== Heat shock 70 kDa protein 18 (HSP70-18) in Arabidopsis thaliana [Q9C7X7] ==

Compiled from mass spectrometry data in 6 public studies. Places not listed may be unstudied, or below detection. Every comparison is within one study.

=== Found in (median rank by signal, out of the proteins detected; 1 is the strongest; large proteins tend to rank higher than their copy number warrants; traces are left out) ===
- root; rank 1100 of 4400 (2 studies, 460 to 1800)
- leaf; rank 2500 of 3700 (1 study)
- seed; rank 4200 of 7800 (1 study)

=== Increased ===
- Arabidopsis thaliana plants; nitrogen starvation vs control with nitrogen, in atg5 knockout: 1.5-fold (n=4)
- Arabidopsis thaliana plants; nitrogen starvation vs control with nitrogen, in atg7 knockout: 1.8-fold (n=4)

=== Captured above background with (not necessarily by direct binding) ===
- tandem affinity pull-downs (FLAG and His) from rosettes of short-day grown Arabidopsis thaliana plants; GIGANTEA-3xFLAG-6His pull-down at ZT7 vs wild-type control pull-down: quantified only in GI ZT7 (n=5)